== purb (Transcriptional regulator protein Pur-beta) in Danio rerio ==

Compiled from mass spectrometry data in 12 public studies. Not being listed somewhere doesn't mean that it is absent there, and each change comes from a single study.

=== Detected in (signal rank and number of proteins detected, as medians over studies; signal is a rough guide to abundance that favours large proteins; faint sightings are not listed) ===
larva	#470 of 3500 (2 studies, 380 to 560)
brain	#300 of 800 (1 study)
tectum and habenula	#330 of 720 (1 study)
telencephalon	#410 of 700 (1 study)
heart	#800 of 1200 (1 study)
embryo	#1900 of 5700 (2 studies, 1800 to 1900)
PAC2 cells	#2100 of 6400 (1 study)
larval trunk	#2100 of 5700 (1 study)
ventricle	#2000 of 5000 (1 study)
atrium	#2300 of 5300 (1 study)
liver	#2600 of 5200 (1 study)

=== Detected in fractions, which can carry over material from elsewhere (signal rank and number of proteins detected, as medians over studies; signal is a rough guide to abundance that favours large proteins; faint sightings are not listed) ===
lens, cortex	#440 of 1600 (1 study)